**methylmalonate-semialdehyde dehydrogenase (CoA acylating) (mmsA-II) in Pseudomonas putida**

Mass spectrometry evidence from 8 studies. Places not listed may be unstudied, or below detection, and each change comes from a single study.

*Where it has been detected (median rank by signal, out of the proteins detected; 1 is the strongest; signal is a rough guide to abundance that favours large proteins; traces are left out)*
- cultured cells | rank 240 of 2100 (8 studies, middle half 160 to 350)

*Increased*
- isoprenol vs no isoprenol — Pseudomonas putida KT2440 strain HGL0496 cultured in M9 glucose medium — 2.8x (n=3)
- isoprenol vs no isoprenol — Pseudomonas putida KT2440 strain HGL0500 cultured in M9 glucose medium — 2.1x (n=3)
- isoprenol vs no isoprenol — Pseudomonas putida KT2440 strain HGL0638 cultured in M9 glucose medium — 1.6x (n=3)
- isoprenol vs no isoprenol — Pseudomonas putida KT2440 strain HGL0640 cultured in M9 glucose medium — 4.2x (n=3)
- acetate vs glucose as sole carbon source — rhamnolipid-producing Pseudomonas putida JAG1 (KT2440 derivative) cells grown in M9 mineral medium — 1.9x (n=5)

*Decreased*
- CRISPRi PP_0368+PP_0437 vs control strain — Pseudomonas putida KT2440 CRISPRi strains engineered for isoprenol production — 2.1x (n=3)
- CRISPRi PP_0368+PP_0751+PP_0812 vs control strain — Pseudomonas putida KT2440 CRISPRi strains engineered for isoprenol production — 1.6x (n=3)
- CRISPRi PP_0368+PP_0751+PP_0813 vs control strain — Pseudomonas putida KT2440 CRISPRi strains engineered for isoprenol production — 1.6x (n=3)
- CRISPRi PP_0368+PP_0751+PP_4189 vs control strain — Pseudomonas putida KT2440 CRISPRi strains engineered for isoprenol production — 3.7x (n=3); this study has 11 more such comparisons
- CRISPRi array targeting PP_0368, PP_0528, PP_0751, PP_0815 vs control strain — Pseudomonas putida KT2440 engineered strains for isoprenol production — 1.6x (n=3)
- 0.5 uM PQQ vs DMSO, start-phase culture — Pseudomonas putida KT2440 cells — 6.6x (n=4)
- 50 uM PQQ vs DMSO, start-phase culture — Pseudomonas putida KT2440 cells — 7.6x (n=4)